**β-Pix (ARHGEF7) proximity interactome in mouse pancreatic fibroblasts**

β-Pix (gene Arhgef7) is a guanine nucleotide exchange factor for Rac and Cdc42 that binds PAK kinases and GIT ARF GAPs. Here it was fused to the biotin ligase BirA* and expressed in immortalised mouse pancreatic fibroblasts (im-PSC-C2), which were then labelled with biotin. Streptavidin pull-downs were compared with those from cells expressing BirA* alone.

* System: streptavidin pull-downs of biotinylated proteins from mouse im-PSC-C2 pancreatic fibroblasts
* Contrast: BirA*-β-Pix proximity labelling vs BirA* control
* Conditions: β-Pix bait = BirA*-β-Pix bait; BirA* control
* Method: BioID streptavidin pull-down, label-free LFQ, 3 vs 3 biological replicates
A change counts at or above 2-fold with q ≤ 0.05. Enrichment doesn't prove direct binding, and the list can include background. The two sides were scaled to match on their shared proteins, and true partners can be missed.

Of 267 proteins compared, 35 were enriched.

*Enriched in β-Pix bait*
symbol	accession	fold change
Pak2	Q8CIN4	630-fold
Shroom4	Q1W617	18-fold
Peak1	Q69Z38	5.5-fold
Kank2	Q8BX02	5.3-fold
Tjp2	Q9Z0U1	4-fold
Afdn	Q9QZQ1	2.8-fold
Cttn	Q60598	2.8-fold
Utrn	E9Q6R7	2.4-fold
Raph1	F2Z3U3	2.2-fold
Coro1b	Q9WUM3	2.2-fold
Lpp	Q8BFW7	2.2-fold
Tjp1	P39447	2.1-fold
Dvl3	Q61062	2-fold

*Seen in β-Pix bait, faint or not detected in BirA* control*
gene	accession	replicates detected
Arhgef7	Q9ES28	3/3
Git2	Q9JLQ2	3/3
Git1	Q68FF6	3/3
Pak1	O88643	3/3
Scrib	Q80U72	3/3
Pak3	Q61036	3/3
Nck1	Q99M51	3/3
Asap1	Q9QWY8	3/3
Sos1	Q62245	3/3
Pxn	Q8VI36	3/3
Gapvd1	Q6PAR5	3/3
Erbin	Q80TH2	3/3
Tns3	Q5SSZ5	3/3
Ptk2	P34152	3/3
Ppp1r9b	Q6R891	3/3
Reps1	O54916	3/3
Ptpn12	P35831	3/3
Arap1	Q4LDD4	3/3
Coro1c	Q9WUM4	3/3
Synj2	Q9D2G5	3/3
Anks1a	P59672	3/3
Nck2	O55033	3/3

PAK2 is enriched several hundredfold, and PAK1, PAK3, GIT1 and GIT2 are detected only with the bait, recovering the PIX–GIT–PAK complex. Polarity and junction scaffolds, such as scribble (a known β-Pix partner) and erbin, are also enriched, together with ZO-1 and ZO-2.